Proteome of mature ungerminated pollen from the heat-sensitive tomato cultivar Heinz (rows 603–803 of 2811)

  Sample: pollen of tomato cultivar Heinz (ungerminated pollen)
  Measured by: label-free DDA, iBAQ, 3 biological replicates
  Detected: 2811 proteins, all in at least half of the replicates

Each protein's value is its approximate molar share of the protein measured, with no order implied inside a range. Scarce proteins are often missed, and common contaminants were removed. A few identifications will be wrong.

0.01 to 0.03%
  A0A072VPJ1, Solyc11g019920.2.1 Protein disulfide isomerase-like protein, putative (AHRD V3.3 *** A0A072VPJ1_MEDTR) from Medicago truncatula
  A0A0C5ARN6, Solyc00g500112.1.1 NADH-ubiquinone oxidoreductase chain 5 (AHRD V3.3 *-* A0A0C5ARN6_HYONI) from Hyoscyamus niger
  A0A0C5B288, Solyc00g500302.1.1 ATPase subunit 4 (AHRD V3.3 *** A0A0C5B288_HYONI) from Hyoscyamus niger
  A0A1U8DRB7, Solyc08g015860.3.1 Guanosine nucleotide diphosphate dissociation inhibitor (AHRD V3.3 *** A0A1U8DRB7_CAPAN) from Capsicum annuum
  A0A1U8EZG2, Solyc12g042900.2.1 Cytochrome c oxidase subunit 5b-1, mitochondrial (AHRD V3.3 *** A0A1U8EZG2_CAPAN) from Capsicum annuum
  A0A1U8FJB3, Solyc02g069585.1.1 Coatomer subunit epsilon (AHRD V3.3 *** A0A1U8FJB3_CAPAN),Pfam:PF04733 from Capsicum annuum
  A0A1U8FNY1, Solyc02g092270.3.1 NADH dehydrogenase [ubiquinone] iron-sulfur protein 4, mitochondrial (AHRD V3.3 *** A0A1U8FNY1_CAPAN) from Capsicum annuum
  A0A200PQG5, Solyc08g066820.3.1 Choline/Ethanolamine kinase (AHRD V3.3 *** A0A200PQG5_9MAGN),Pfam:PF01633 from Macleaya cordata
  A0A200PSC0, Solyc04g014670.3.1 Short-chain dehydrogenase/reductase SDR (AHRD V3.3 *** A0A200PSC0_9MAGN),Pfam:PF13561 from Macleaya cordata
  A0A200QMJ3, Solyc07g063890.3.1 Ribosomal protein L2 (AHRD V3.11 *** tr from Macleaya cordata
  A0A2G2VAP4, Solyc06g066660.4.1 Ribosomal protein L37 (AHRD V3.3 *** A0A2G2VAP4_CAPBA) from Capsicum baccatum
  A0A2G2WNX4, Solyc06g082780.5.1 Calcium uniporter protein 5, mitochondrial (AHRD V3.11 *** tr from Capsicum baccatum
  A0A2G2X8M1, Solyc03g112870.3.1 Phosphoenolpyruvate/phosphate translocator 1, chloroplastic (AHRD V3.3 *** A0A2G2X8M1_CAPBA) from Capsicum baccatum
  A0A2G2Z9B1, Solyc06g053670.1.1 Enoyl-CoA delta isomerase 2, peroxisomal (AHRD V3.3 *** A0A2G2Z9B1_CAPAN) from Capsicum annuum
  A0A2G3AQU6, Solyc02g085100.3.1 Glucose-6-phosphate 1-epimerase (AHRD V3.3 *** A0A2G3AQU6_CAPCH)
  A0A2G3AV54, Solyc11g008380.3.1 Glycerol-3-phosphate dehydrogenase (AHRD V3.3 *** A0A2G3AV54_CAPCH)
  A0A2G3B119, Solyc04g009650.5.1 Diphosphomevalonate decarboxylase (AHRD V3.11 *-* tr
  A0A2G3B3I8, Solyc12g055930.3.1 UDP-glucose 4-epimerase 4 (AHRD V3.3 *** A0A2G3B3I8_CAPCH)
  A0A2G3BR15, Solyc08g006820.5.1 Transmembrane 9 superfamily member (AHRD V3.11 *** tr
  A0A2G3C063, Solyc07g049450.3.1 Protein disulfide-isomerase like 2-2 (AHRD V3.3 *** A0A2G3C063_CAPCH)
  A0A2G3C0T2, Solyc07g054180.5.1 Clathrin light chain (AHRD V3.11 *** tr
  A0A2G3C4I2, Solyc06g007710.5.1 Mitochondrial import receptor subunit TOM40-1 (AHRD V3.11 *** tr
  A0A2G3C862, Solyc01g104920.3.1 Vesicle-fusing ATPase (AHRD V3.3 *** A0A2G3C862_CAPCH)
  A0A2G3C8H4, Solyc06g063000.3.1 Oligouridylate-binding protein 1A (AHRD V3.3 *** A0A2G3C8H4_CAPCH)
  A0A2G3CGY3, Solyc05g046330.5.1 Dolichyl-diphosphooligosaccharide--protein glycosyltransferase subunit 2 (AHRD V3.11 *** tr
  A0A2G3CJ01, Solyc05g056160.3.1 Proteasome subunit beta (AHRD V3.3 *** A0A2G3CJ01_CAPCH)
  A0A2G3CWH4, Solyc03g025610.3.1 Tripeptidyl-peptidase 2 (AHRD V3.3 *-* A0A2G3CWH4_CAPCH)
  A0A2G3CWR7, Solyc06g036430.3.1 Reticulon-like protein (AHRD V3.3 *** A0A2G3CWR7_CAPCH)
  A0A2G3CZ71, Solyc03g115380.3.1 UDP-glucose 6-dehydrogenase (AHRD V3.3 *** A0A2G3CZ71_CAPCH)
  A0A2G3CZI1, Solyc03g118000.1.1 Inositol polyphosphate multikinase (AHRD V3.3 *** A0A2G3CZI1_CAPCH)
  A0A2G3D1K3, Solyc02g063340.1.1 Polcalcin Nic t 2 (AHRD V3.3 *** A0A2G3D1K3_CAPCH)
  A0A2G3DA33, Solyc02g094370.1.1 Exocyst subunit Exo70 family protein (AHRD V3.3 *** A0A2G3DA33_CAPCH)
  A0A2G3DED7, Solyc01g006280.3.1 Formate--tetrahydrofolate ligase (AHRD V3.3 *** A0A2G3DED7_CAPCH)
  A0A2G3DEI1, Solyc01g034020.3.1 Serine/threonine-protein phosphatase (AHRD V3.3 *** A0A2G3DEI1_CAPCH)
  A0A2I4G6J6, Solyc11g068670.2.1 Nicalin (AHRD V3.3 *** A0A2I4G6J6_9ROSI)
  A0A2I4G748, Solyc11g065490.2.1 protein RETICULATA-RELATED 4, chloroplastic-like (AHRD V3.3 *** A0A2I4G748_9ROSI) from Juglans regia
  A0A2U1KRH4, Solyc07g053690.3.1 Nucleic acid-binding, OB-fold (AHRD V3.3 *** A0A2U1KRH4_ARTAN) from Artemisia annua
  A0A2U1KV95, Solyc08g007100.4.1 Haloacid dehalogenase-like hydrolase (HAD) superfamily protein (AHRD V3.3 *** A0A2U1KV95_ARTAN),Pfam:PF13419 from Artemisia annua
  A0A2U1N847, Solyc12g096060.2.1 MOB kinase activator family (AHRD V3.3 *** A0A2U1N847_ARTAN) from Artemisia annua
  A0A2W4F7J2, Solyc10g051350.2.1 NADH-quinone oxidoreductase subunit I (AHRD V3.3 *** A0A2W4F7J2_9RHIZ) from Rhizobium tubonense
  A6N9A0, Solyc12g056530.2.1 Fructose-1,6-bisphosphatase (AHRD V3.3 *** A6N9A0_FLALI) from Flaveria linearis
  ACO, Solyc12g005860.2.1 Aconitate hydratase (AHRD V3.3 *** Q9FVE9_TOBAC) from Nicotiana tabacum
  AIR3, Solyc09g009750.3.1 Subtilisin-like protease (AHRD V3.3 *** O82440_ARATH) from Arabidopsis thaliana
  AS, Solyc04g055200.3.1 Asparagine synthetase (AHRD V3.3 *** Q8LJT6_STRHE) from Striga hermonthica
  At2g02400, Solyc01g102730.3.1 NAD(P)-binding Rossmann-fold superfamily protein (AHRD V3.3 *** Q9ZVQ2_ARATH) from Arabidopsis thaliana
  At3g60450, Solyc05g050800.3.1 Phosphoglycerate mutase family protein (AHRD V3.3 *** A0A1I9LN21_ARATH) from Arabidopsis thaliana
  B6TBG8, Solyc01g111710.5.1 26S proteasome non-ATPase regulatory subunit 3 (AHRD V3.11 *** tr from Zea mays
  BVC80_1611g38, Solyc06g007610.3.1 Glyoxalase-like domain (AHRD V3.11 *** tr from Macleaya cordata
  BVC80_8873g29, Solyc01g111120.4.1 Triosephosphate isomerase (AHRD V3.3 *** A0A200Q3A8_9MAGN) from Macleaya cordata
  BVC80_8997g16, Solyc12g005330.2.1 Ribosomal protein L2 (AHRD V3.3 *** A0A200QMJ3_9MAGN) from Macleaya cordata
  BVC80_9075g70, Solyc01g106080.4.1 Methylmalonate-semialdehyde dehydrogenase (AHRD V3.3 *** A0A200PUD7_9MAGN) from Macleaya cordata
  BVC80_9095g150, Solyc08g076920.3.1 Arf GTPase activating protein (AHRD V3.3 *** A0A200PXM2_9MAGN) from Macleaya cordata
  BVC80_9099g180, Solyc09g066470.4.1 ABC transporter-like (AHRD V3.3 *** A0A200PW10_9MAGN) from Macleaya cordata
  BVC80_989g15, Solyc10g074620.3.1 Cellulose synthase (AHRD V3.3 *** A0A200PS93_9MAGN) from Macleaya cordata
  CFOL_v3_13397, Solyc08g065640.3.1 PITH domain-containing protein (AHRD V3.3 *** A0A1Q3BPB8_CEPFO) from Cephalotus follicularis
  CFOL_v3_14822, Solyc01g010000.3.1 ACT domain-containing protein (AHRD V3.3 *** A0A1Q3BTU5_CEPFO) from Cephalotus follicularis
  CFOL_v3_30910, Solyc02g091830.3.1 Phosphotransferase (AHRD V3.3 *** A0A1Q3D4W8_CEPFO) from Cephalotus follicularis
  CFOL_v3_33367, Solyc09g082320.3.1 Proteasome subunit beta (AHRD V3.3 *** A0A1Q3DBP1_CEPFO) from Cephalotus follicularis
  CQW23_04967, Solyc02g083710.3.1 26S proteasome non-ATPase regulatory subunit 4-like protein (AHRD V3.3 *** A0A2G2XGK6_CAPBA) from Capsicum baccatum
  CQW23_05449, Solyc02g089070.3.1 Eukaryotic translation initiation factor 3 subunit M (AHRD V3.3 *** A0A2G2XHI4_CAPBA) from Capsicum baccatum
  CQW23_06804, Solyc12g009890.3.1 V-type proton ATPase subunit H (AHRD V3.3 *** A0A2G2X4D2_CAPBA) from Capsicum baccatum
  CQW23_08511, Solyc11g039830.2.1 Glycine--tRNA ligase (AHRD V3.3 *** A0A2G2X9C7_CAPBA) from Capsicum baccatum
  CQW23_08564, Solyc04g008760.3.1 Homoserine kinase (AHRD V3.3 *** A0A2G2X9A7_CAPBA) from Capsicum baccatum
  CQW23_10165, Solyc01g073690.2.1 V-type proton ATPase subunit D (AHRD V3.3 *** A0A2G2WYU9_CAPBA) from Capsicum baccatum
  CQW23_10654, Solyc04g077040.3.1 Xylulose kinase (AHRD V3.3 *** A0A2G2X084_CAPBA) from Capsicum baccatum
  CQW23_19617, Solyc07g009140.3.1 26S proteasome non-ATPase regulatory subunit 6 (AHRD V3.3 *** A0A2G2W6A3_CAPBA) from Capsicum baccatum
  CQW23_22517, Solyc09g082970.3.1 Pyruvate kinase (AHRD V3.3 *** A0A2G2W137_CAPBA) from Capsicum baccatum
  CQW23_24911, Solyc10g079200.2.1 Mitochondrial carnitine/acylcarnitine carrier-like protein (AHRD V3.3 *** A0A2G2VW73_CAPBA) from Capsicum baccatum
  CQW23_26046, Solyc05g013820.4.1 Proteasome subunit beta (AHRD V3.3 *** A0A2G2VMP0_CAPBA) from Capsicum baccatum
  CTI12_AA026840, Solyc02g093640.3.1 Very-long-chain 3-oxoacyl-CoA reductase (AHRD V3.3 *** A0A2U1QI70_ARTAN) from Artemisia annua
  CTI12_AA066230, Solyc02g024020.3.1 Calcium-dependent ARF-type GTPase activating protein family (AHRD V3.3 *** A0A2U1Q799_ARTAN) from Artemisia annua
  CTI12_AA066610, Solyc08g081740.3.1 P-loop containing nucleoside triphosphate hydrolases superfamily protein (AHRD V3.3 *** A0A2U1Q760_ARTAN) from Artemisia annua
  CTI12_AA087610, Solyc01g080530.3.1 2-oxoglutarate (2OG) and Fe(II)-dependent oxygenase superfamily protein (AHRD V3.3 *** A0A2U1Q140_ARTAN) from Artemisia annua
  CTI12_AA131760, Solyc03g083440.4.1 Glutamate synthase (AHRD V3.3 *** A0A2U1PKW7_ARTAN) from Artemisia annua
  CTI12_AA143050, Solyc01g099100.4.1 Long-chain acyl-CoA synthetase 6 (AHRD V3.3 *** A0A2U1MVC5_ARTAN) from Artemisia annua
  CTI12_AA145540, Solyc01g110450.3.1 NAD(P)-linked oxidoreductase superfamily protein (AHRD V3.3 *** A0A2U1PJ17_ARTAN) from Artemisia annua
  CTI12_AA210740, Solyc02g091580.5.1 Oligopeptidase A (AHRD V3.11 *** tr from Artemisia annua
  CTI12_AA214050, Solyc10g086670.2.1 Adenine nucleotide alpha hydrolases-like superfamily protein (AHRD V3.3 *** A0A2U1NYH2_ARTAN) from Artemisia annua
  CTI12_AA244610, Solyc07g005200.3.1 Synaptobrevin-like protein (AHRD V3.3 *** A0A2U1NP32_ARTAN) from Artemisia annua
  CTI12_AA249790, Solyc01g009600.5.1 S-adenosyl-L-methionine-dependent methyltransferases superfamily protein (AHRD V3.11 *** tr from Artemisia annua
  CTI12_AA272920, Solyc01g006900.3.1 MD-2-related lipid recognition domain-containing protein / ML domain-containing protein (AHRD V3.3 *** A0A2U1NF61_ARTAN) from Artemisia annua
  CTI12_AA334610, Solyc03g096810.3.1 TMPIT-like protein (AHRD V3.3 *** A0A2U1MUX7_ARTAN) from Artemisia annua
  CTI12_AA421540, Solyc11g017070.2.1 Eukaryotic translation initiation factor 3 subunit I (AHRD V3.3 *** A0A2U1LM52_ARTAN) from Artemisia annua
  CTI12_AA499550, Solyc03g120010.4.1 Transducin/WD40 repeat-like superfamily protein (AHRD V3.3 *** A0A2U1LER1_ARTAN) from Artemisia annua
  CTI12_AA535820, Solyc04g072060.4.1 Ras-related protein (AHRD V3.3 *** A0A2U1L351_ARTAN) from Artemisia annua
  DL1, Solyc01g095970.3.1 Dynamin-like protein (AHRD V3.3 *** F4K015_ARATH) from Arabidopsis thaliana
  E5GB64, Solyc01g005310.3.1 Dynamin (AHRD V3.3 *** E5GB64_CUCME) from Cucumis melo
  F21O3.19, Solyc06g007630.1.1 2Fe-2S ferredoxin-like superfamily protein (AHRD V3.3 *** Q9SRR8_ARATH) from Arabidopsis thaliana
  G5DX92, Solyc12g044740.2.1 Ubiquitin carboxyl-terminal hydrolase (AHRD V3.3 *** G5DX92_SILLA) from Silene latifolia
  GAPC3, Solyc06g071920.5.1 Glyceraldehyde-3-phosphate dehydrogenase (AHRD V3.11 *** tr from Nicotiana benthamiana
  IDI, Solyc04g056390.3.1 Isopentenyl-diphosphate Delta-isomerase (AHRD V3.3 *** A0A2L0V4K4_9APIA) from Trachyspermum ammi
  K4B1W6, Solyc01g103910.1.1 Phospholipase D (AHRD V3.3 *** K4B1W6_SOLLC)
  K4CZ56, Solyc10g024370.3.1 Phospholipase D (AHRD V3.3 *** K4CZ56_SOLLC)
  K4D1W2, Solyc10g075118.1.1 Non-specific lipid-transfer protein (AHRD V3.3 *** K4D1W2_SOLLC)
  K4D331, Solyc10g081440.2.1 NADH-cytochrome b5 reductase (AHRD V3.3 *** K4D331_SOLLC)
  K4DA01, Solyc11g068430.3.1 Ferredoxin (AHRD V3.3 *** K4DA01_SOLLC)
  KFL_005480060, Solyc01g059830.3.1 Enoyl-CoA hydratase (AHRD V3.3 *** A0A1Y1IHV1_KLENI) from Klebsormidium nitens
  L195_g009174, Solyc05g012520.3.1 SNAP25-like protein (AHRD V3.3 *** A0A2K3PB77_TRIPR) from Trifolium pratense
  L195_g011556, Solyc11g005050.2.1 Mitochondrial ATP synthase subunit (AHRD V3.3 *** A0A2K3PHV4_TRIPR) from Trifolium pratense
  L195_g023405, Solyc08g067810.3.1 Ctc-interacting domain 6 (AHRD V3.3 *** A0A2K3NAR3_TRIPR) from Trifolium pratense
  L195_g047140, Solyc06g063060.3.1 Dormancy/auxin associated protein (AHRD V3.3 *-* A0A2K3JP12_TRIPR) from Trifolium pratense
  LC_TR11498_c0_g1_i1_g.40365, Solyc05g050990.1.1 UDP-glucuronate 4-epimerase 4 (AHRD V3.3 *** A0A1J3F7T2_NOCCA) from Noccaea caerulescens
  LOC100826136, Solyc12g009120.2.1 Ring box protein (AHRD V3.3 *** C3SA59_BRADI) from Brachypodium distachyon
  LOC102601607, Solyc12g009800.3.1 Purple acid phosphatase (AHRD V3.3 *** M1AD80_SOLTU) from Solanum lycopersicum
  LOC107792162, Solyc06g060260.3.1 Stromal ascorbate peroxidase (AHRD V3.3 *** Q9TNL9_TOBAC) from Nicotiana tabacum
  LOC108983856, Solyc05g055770.3.1 basic leucine zipper and W2 domain-containing protein 2-like (AHRD V3.3 *** A0A2I4DVN7_9ROSI) from Juglans regia
  LOC108990265, Solyc02g070790.3.1 3-oxoacyl-[acyl-carrier-protein] synthase (AHRD V3.3 *** A0A2I4EJY8_9ROSI) from Juglans regia
  LOC109004156, Solyc04g079200.3.1 26S proteasome non-ATPase regulatory subunit 14 homolog (AHRD V3.3 *** A0A2I4G2M0_9ROSI) from Juglans regia
  LOC109005498, Solyc01g097740.3.1 ER membrane protein complex subunit 2 (AHRD V3.3 *** A0A2I4G7Y9_9ROSI) from Juglans regia
  LOC109019055, Solyc01g095410.3.1 eukaryotic translation initiation factor 1A-like (AHRD V3.3 *** A0A2I4HKY5_9ROSI) from Juglans regia
  LOC_Os12g14070, Solyc01g103450.3.1 70 kDa heat shock protein (AHRD V3.3 *** Q2QV45_ORYSJ) from Oryza sativa
  LTPG9, Non-specific lipid transfer protein GPI-anchored 9 from Arabidopsis thaliana
  M569_01805, Solyc12g005460.3.1 Rapid alkalinization factor (AHRD V3.11 *** tr from Genlisea aurea
  MA16_Dca001439, Solyc02g069750.3.1 Choline/ethanolamine kinase (AHRD V3.3 *** A0A2I0WMF4_9ASPA) from Dendrobium catenatum
  MA16_Dca007523, Solyc07g017900.3.1 Glucose-6-phosphate 1-epimerase (AHRD V3.3 *** A0A2I0WBC4_9ASPA) from Dendrobium catenatum
  MPC9, Solyc04g064500.5.1 Protein phosphatase 2C (AHRD V3.11 *** tr from Mesembryanthemum crystallinum
  MTG13.11, Solyc03g097250.4.1 Low-density receptor-like protein (AHRD V3.3 *** Q8H0X5_ARATH) from Arabidopsis thaliana
  Os02g0565200, Solyc04g072032.1.1 Microsomal signal peptidase 25 kDa subunit(SPC25)-like protein (AHRD V3.3 *** Q6Z7E3_ORYSJ) from Oryza sativa
  PABP, Solyc01g107870.3.1 Polyadenylate-binding protein (AHRD V3.3 *** Q9M6E6_TOBAC) from Nicotiana tabacum
  PFK, Solyc12g095880.2.1 ATP-dependent 6-phosphofructokinase (AHRD V3.3 *** A0A2G2VI14_CAPBA) from Capsicum baccatum
  Q10BB4, Solyc04g082390.3.1 Dolichol-phosphate mannosyltransferase, putative, expressed (AHRD V3.3 *** Q10BB4_ORYSJ) from Oryza sativa
  Q8LBA4, Solyc12g014050.2.1 Zinc-binding dehydrogenase, putative (AHRD V3.3 *** Q8LBA4_ARATH) from Arabidopsis thaliana
  RD2, Solyc01g109710.3.1 Adenine nucleotide alpha hydrolases-like superfamily protein (AHRD V3.3 *** Q9SIJ8_ARATH) from Arabidopsis thaliana
  RSOL_473000, Solyc11g069090.2.1 ATP-binding ABC transporter (AHRD V3.3 *** X8JTB2_9HOMO) from Rhizoctonia solani
  SEC1A, Solyc01g091300.3.1 Secretory 1A (AHRD V3.3 *** A0A1P8AMM7_ARATH) from Arabidopsis thaliana
  Solyc00g500065.1.1Acetyl-coenzymeAcarbox, Solyc00g500065.1.1 Acetyl-coenzyme A carboxylase carboxyl transferase subunit beta, chloroplastic (AHRD V3.3 *** ACCD_SOLLC)
  Solyc01g008550.4.1phenylacetaldehyderedu, Solyc01g008550.4.1 phenylacetaldehyde reductase 2
  Solyc01g080950.3.1lateembryogenesisabund, Solyc01g080950.3.1 late embryogenesis abundant protein 6-like (AHRD V3.3 *** XP_019068772.1)
  Solyc01g109770.3.1ProteinRE.1, Solyc01g109770.3.1 Protein RE.1
  Solyc02g023970.3.1Obg-likeATPase.1, Solyc02g023970.3.1 Obg-like ATPase.1
  Solyc02g062870.3.1Polyolmonosaccharidetr, Solyc02g062870.3.1 Polyol monosaccharide transporter 7
  Solyc02g068130.4.1Mitochondrialimportrec, Solyc02g068130.4.1 Mitochondrial import receptor subunit TOM20 (AHRD V3.3 *** TOM20_SOLTU),Pfam:PF06552
  Solyc02g082410.4.1Tonoplastmonosaccharid, Solyc02g082410.4.1 Tonoplast monosaccharide transporter 3
  Solyc02g086820.3.1chloroplastcarbonicanh, Solyc02g086820.3.1 chloroplast carbonic anhydrase
  Solyc02g088930.4.1furry(AHRDV3.3***AT5G0, Solyc02g088930.4.1 furry (AHRD V3.3 *** AT5G08060.1)
  Solyc03g113200.1.1proteinPX.1, Solyc03g113200.1.1 protein PX.1
  Solyc03g118910.1.1T-complexprotein.1, Solyc03g118910.1.1 T-complex protein.1
  Solyc03g119040.3.1LeArcA2proteincontaini, Solyc03g119040.3.1 LeArcA2 protein containing 7 WD40 repeats
  Solyc03g119880.3.1earlynodulin-likeprote, Solyc03g119880.3.1 early nodulin-like protein.1
  Solyc03g121800.4.1cop.1, Solyc03g121800.4.1 cop.1
  Solyc04g011350.3.12-oxoglutaratedehydrog, Solyc04g011350.3.1 2-oxoglutarate dehydrogenase, .1
  Solyc04g070980.4.1cycloartenolsynthase1, Solyc04g070980.4.1 cycloartenol synthase 1
  Solyc04g076140.3.1RhoGTPase-activatingpr, Solyc04g076140.3.1 Rho GTPase-activating protein RE.1
  Solyc04g078380.3.1MF.1, Solyc04g078380.3.1 MF.1
  Solyc04g080540.2.1DNApolymeraseepsilonca, Solyc04g080540.2.1 DNA polymerase epsilon catalytic subunit A (AHRD V3.3 *** AT1G19530.2)
  Solyc05g010440.2.1Choline/ethanolamineph, Solyc05g010440.2.1 Choline/ethanolaminephosphotransferase.1
  Solyc05g012070.3.1UDP-glucose:proteintra, Solyc05g012070.3.1 UDP-glucose:protein transglucosylase-like protein
  Solyc05g013030.1.126Sproteasomenon-ATPas, Solyc05g013030.1.1 26S proteasome non-ATPase regulatory subunit .1
  Solyc05g048760.3.1phosphomannomutase, Solyc05g048760.3.1 phosphomannomutase
  Solyc05g056250.3.1Aspartate--tRNAligase, Solyc05g056250.3.1 Aspartate--tRNA ligase, cytoplasmic (AHRD V3.3 *** A0A2G3ASG7_CAPCH)
  Solyc06g005160.4.1cytosolicascorbatepero, Solyc06g005160.4.1 cytosolic ascorbate peroxidase 1
  Solyc06g049080.3.1thioredoxinperoxidase1, Solyc06g049080.3.1 thioredoxin peroxidase 1
  Solyc06g050570.3.1PR.1, Solyc06g050570.3.1 PR.1
  Solyc06g063130.3.1K+-H+exchange-likeprot, Solyc06g063130.3.1 K+-H+ exchange-like protein (AHRD V3.3 *** AT1G53760.1)
  Solyc06g063310.2.1ATP-dependentRNAhelica, Solyc06g063310.2.1 ATP-dependent RNA helicase (AHRD V3.3 *** AT4G30010.1)
  Solyc06g065520.3.1T-complexprotein.1, Solyc06g065520.3.1 T-complex protein.1
  Solyc06g076510.3.1Phosphoserinephosphata, Solyc06g076510.3.1 Phosphoserine phosphatase, chloroplastic (AHRD V3.3 *** A0A2G3CBM8_CAPCH),Pfam:PF00702
  Solyc08g079170.3.1Hsp70-Hsp90organizingp, Solyc08g079170.3.1 Hsp70-Hsp90 organizing protein.1
  Solyc08g081530.3.1monodehydroascorbatere, Solyc08g081530.3.1 monodehydroascorbate reductase
  Solyc09g010630.3.1HSC2-like, Solyc09g010630.3.1 HSC2-like
  Solyc09g150155.1.1Cytochromeb-.1, Solyc09g150155.1.1 Cytochrome b-.1
  Solyc10g047030.3.1LEXYL1, Solyc10g047030.3.1 LEXYL1
  Solyc10g052510.2.1Isoflavonereductasehom, Solyc10g052510.2.1 Isoflavone reductase homolog (AHRD V3.3 *** IFRH_SOLTU)
  Solyc10g074500.2.1mitochondrialNAD-depen, Solyc10g074500.2.1 mitochondrial NAD-dependent isocitrate dehydrogenase
  Solyc11g009080.2.1DAHPsynthase.1, Solyc11g009080.2.1 DAHP synthase.1
  Solyc11g066390.2.1superoxidedismutase3, Solyc11g066390.2.1 superoxide dismutase 3
  Solyc11g073050.2.1ethylene-responsivesma, Solyc11g073050.2.1 ethylene-responsive small GTP-binding protein
  Solyc12g095990.2.1RNAhelicaseDEAD40, Solyc12g095990.2.1 RNA helicase DEAD40
  SPS2, Solyc09g092130.3.1 Sucrose phosphate synthase (AHRD V3.3 *** A0A0B5L7E2_LILDA) from Lilium davidii
  T459_00264, Solyc08g081250.4.1 Aminopeptidase N (AHRD V3.3 *** A0A2G3ADQ3_CAPAN) from Capsicum annuum
  T459_03147, Solyc01g088370.3.1 Eukaryotic translation initiation factor 3 subunit B (AHRD V3.3 *** A0A1U8E9Z5_CAPAN) from Capsicum annuum
  T459_04894, Solyc02g068450.3.1 V-type proton ATPase subunit F (AHRD V3.3 *** A0A1U8FKD8_CAPAN) from Capsicum annuum
  T459_05887, Solyc02g080630.4.1 Lactoylglutathione lyase (AHRD V3.3 *** A0A1U8FLK7_CAPAN) from Capsicum annuum
  T459_07165, Solyc02g094200.3.1 Nuclear transport factor 2 (AHRD V3.3 *** A0A1U8FRA0_CAPAN) from Capsicum annuum
  T459_13287, Solyc04g080590.4.1 Proteasome subunit alpha type (AHRD V3.3 *** A0A2G2ZSB0_CAPAN) from Capsicum annuum
  T459_16713, Solyc09g083370.3.1 40S ribosomal protein S15 (AHRD V3.3 *** A0A2G2Z9S5_CAPAN) from Capsicum annuum
  T459_17546, Solyc06g068470.3.1 Phosphatidyl-N-methylethanolamine N-methyltransferase (AHRD V3.3 *** A0A2G2ZC28_CAPAN) from Capsicum annuum
  T459_18299, Solyc06g076640.3.1 Tubulin beta chain (AHRD V3.3 *** A0A1U8H9E6_CAPAN) from Capsicum annuum
  T459_19754, Solyc07g032100.3.1 Coatomer subunit alpha (AHRD V3.3 *** A0A2G2Z2H7_CAPAN) from Capsicum annuum
  T459_22552, Solyc09g008410.3.1 Peptidyl-prolyl cis-trans isomerase (AHRD V3.3 *** A0A1U8E6E6_CAPAN) from Capsicum annuum
  T459_23741, Solyc12g010950.2.1 2-alkenal reductase (NADP(+)-dependent) (AHRD V3.3 *** A0A1U8EE67_CAPAN) from Capsicum annuum
  T459_24385, Solyc12g009140.3.1 Proteasome subunit alpha type (AHRD V3.3 *** A0A1U8E914_CAPAN) from Capsicum annuum
  T459_24846, Solyc10g008110.4.1 Acyl-coenzyme A oxidase (AHRD V3.3 *** A0A1U8EF39_CAPAN) from Capsicum annuum
  T459_24945, Solyc10g008820.5.1 GDSL esterase/lipase (AHRD V3.11 *** tr from Capsicum annuum
  T459_25517, Solyc10g074700.2.1 Ethanolamine-phosphate cytidylyltransferase (AHRD V3.3 *** A0A2G2YKZ4_CAPAN) from Capsicum annuum
  T459_26128, Solyc10g083720.3.1 Pyruvate kinase (AHRD V3.3 *** A0A1U8EAH7_CAPAN) from Capsicum annuum
  T459_27143, Solyc05g012270.3.1 Argininosuccinate synthase (AHRD V3.3 *** A0A1U8EP46_CAPAN) from Capsicum annuum
  T459_28572, Solyc11g068830.2.1 Uridine 5-monophosphate synthase (AHRD V3.3 *** A0A1U8EL35_CAPAN) from Capsicum annuum
  T459_29281, Solyc11g011910.2.1 Transmembrane 9 superfamily member (AHRD V3.3 *** A0A2G2Y517_CAPAN) from Capsicum annuum
  T459_29649, Solyc11g007720.2.1 Dihydrolipoamide acetyltransferase component of pyruvate dehydrogenase complex (AHRD V3.3 *** A0A1U8F4C0_CAPAN) from Capsicum annuum
  T459_30547, Solyc12g044900.3.1 Protein ROOT HAIR DEFECTIVE 3 homolog (AHRD V3.3 *** A0A2G2Y8R1_CAPAN) from Capsicum annuum
  T459_32098, Solyc01g111150.2.1 Translocon-associated protein subunit alpha (AHRD V3.3 *** A0A1U8F1N5_CAPAN) from Capsicum annuum
  T459_32274, Solyc02g078190.3.1 V-type proton ATPase subunit G (AHRD V3.3 *** A0A1U8G030_CAPAN) from Capsicum annuum
  T459_32629, Solyc03g098600.3.1 Dolichyl-diphosphooligosaccharide--protein glycosyltransferase subunit STT3 (AHRD V3.3 *** A0A2G2Y1B2_CAPAN) from Capsicum annuum
  T459_32734, Solyc10g079000.1.1 Calcium load-activated calcium channel (AHRD V3.3 *** A0A1U8FBW8_CAPAN) from Capsicum annuum
  T459_33002, Solyc01g099350.3.1 Acyl-CoA-binding domain-containing protein 4 (AHRD V3.3 *** A0A2G2Y0B8_CAPAN) from Capsicum annuum
  T459_34120, Solyc01g099860.3.1 Serine/threonine-protein phosphatase (AHRD V3.3 *** A0A1U8DUK9_CAPAN) from Capsicum annuum
  TanjilG_19199, Solyc08g016170.3.1 3-oxoacyl-[acyl-carrier-protein] synthase (AHRD V3.3 *** A0A1J7GJV4_LUPAN) from Lupinus angustifolius
  TorRG33x02_172860, Solyc10g079400.3.1 Villin (AHRD V3.3 *** A0A2P5EN25_TREOI) from Trema orientale
  VCPK1, Solyc06g065380.4.1 Calcium-dependent protein kinase (AHRD V3.3 *** Q6EE27_9ROSI) from Vitis labrusca
  ZEAMMB73_Zm00001d018639, Solyc05g013380.3.1 Alanine aminotransferase 2 (AHRD V3.3 *** B6TXZ8_MAIZE) from Zea mays